**Equus caballus HNRNPH1 (Heteroous nuclear ribonucleoprotein H1)**

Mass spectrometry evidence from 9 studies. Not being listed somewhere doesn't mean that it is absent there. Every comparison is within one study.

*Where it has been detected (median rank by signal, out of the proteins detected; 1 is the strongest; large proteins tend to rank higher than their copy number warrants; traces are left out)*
endometrium — #180 of 2000 (1 study)
dental pulp — #200 of 880 (1 study)
yolk sac fluid — #170 of 660 (1 study)
common digital extensor tendon — #470 of 3800 (1 study)
myofibroblasts — #460 of 3200 (1 study)
superficial digital flexor tendon — #550 of 4600 (1 study)
deep digital flexor tendon — #540 of 3900 (1 study)
articular cartilage — #540 of 3000 (1 study)
left atrium — #760 of 3100 (3 studies, 690 to 1900)
right atrium — #1200 of 3900 (2 studies, 680 to 1700)
left ventricle — #1300 of 3600 (2 studies, 770 to 1800)
right ventricle — #1800 of 4600 (1 study)